Plasmodium berghei eukaryotic translation initiation factor 3 subunit G, putative (PBANKA_0715200)

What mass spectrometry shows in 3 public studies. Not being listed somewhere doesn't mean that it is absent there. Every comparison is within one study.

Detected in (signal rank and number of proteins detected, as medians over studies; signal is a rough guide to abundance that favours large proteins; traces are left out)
- zygotes — #490 of 1200 (1 study)
- schizonts — #1200 of 1800 (1 study)

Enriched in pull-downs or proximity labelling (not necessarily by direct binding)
- mCherry-PP1c pull-down vs wild-type control pull-down [anti-RFP pull-downs from Plasmodium berghei ANKA schizonts]: 2.2-fold (n=5)